ZNF319 (Zinc finger protein 319) in Homo sapiens [Q9P2F9]

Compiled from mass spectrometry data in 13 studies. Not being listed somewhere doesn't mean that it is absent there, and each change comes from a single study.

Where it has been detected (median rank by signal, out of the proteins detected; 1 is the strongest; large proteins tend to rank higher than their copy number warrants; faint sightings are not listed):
- Merkel cell carcinoma xenograft tumor (Homo sapiens with Mus musculus)  #6600 of 11000 (1 study)
- NCI-H660 cells  #6400 of 9500 (1 study)
- MDA-MB-468 cells  #7400 of 11000 (1 study)

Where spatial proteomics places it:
- nucleus  NCI-H2009 cells, HEK293 cells
- nucleus, including speckles  HCC827 cells
- high-density nucleosol, including ribosome  NCI-H322 cells

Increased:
- chronic heat stress 39 °C for 4 days vs 37 °C, Hsp90β knockout — human HEK293T cells — 3.4x (n=3)
- MLN4924 vs DMSO in cysteine-free medium — human HEK293T cells — 1.5x (n=4)

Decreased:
- FBL knockdown vs scrambled control, 96 h — cultured human cells — 1.5x (n=3)
- acidic pH 6.4 vs pH 7.4, both in hypoxia — human SW1222 colorectal cancer cells — quantified only in hypoxia pH 7.4 (n=3)

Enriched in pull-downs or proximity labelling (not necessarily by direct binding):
- CXXC1 pull-down vs IgG control — anti-IgG, anti-CXXC1 and anti-SETD1 immunoprecipitations from human multiple myeloma cells — quantified only in CXXC1 IP (n=4)

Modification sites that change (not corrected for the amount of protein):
- S338 phosphorylation (Q9P2F9): 30 min anti-IgM stimulation vs unstimulated, both with DMSO solvent — human BL-2 Burkitt lymphoma cells — 2.9x lower (n=2)
- S338 phosphorylation (Q9P2F9): copanlisib (24 h) vs vehicle control (24 h) — human pancreatic ductal adenocarcinoma cells — 1.8x lower (n=3)
- S338 phosphorylation (Q9P2F9): copanlisib plus subasumstat (24 h) vs vehicle control (24 h) — human pancreatic ductal adenocarcinoma cells — 1.8x lower (n=3)